# VIT_04s0023g00410 (Photosystem I reaction center subunit XI, chloroplastic), Vitis vinifera

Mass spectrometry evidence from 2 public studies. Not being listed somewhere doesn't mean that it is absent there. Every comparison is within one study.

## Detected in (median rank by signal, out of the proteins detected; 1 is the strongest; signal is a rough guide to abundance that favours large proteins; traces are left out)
- young leaf (Vitis vinifera with Grapevine red blotch virus): rank 32 of 2400 (1 study)
- young leaf: rank 34 of 2400 (1 study)
- leaf (Vitis vinifera with Grapevine red blotch virus): rank 120 of 3000 (1 study)
- leaf: rank 130 of 2900 (1 study)
- berry mesocarp: rank 260 of 1400 (1 study)
- leaf petiole: rank 1100 of 3900 (1 study)
- leaf petiole (Vitis vinifera with Grapevine red blotch virus): rank 1400 of 4000 (1 study)

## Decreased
- veraison vs pre-veraison — berry mesocarp of Niagara Rosada grapevine — 1.5-fold (n=3)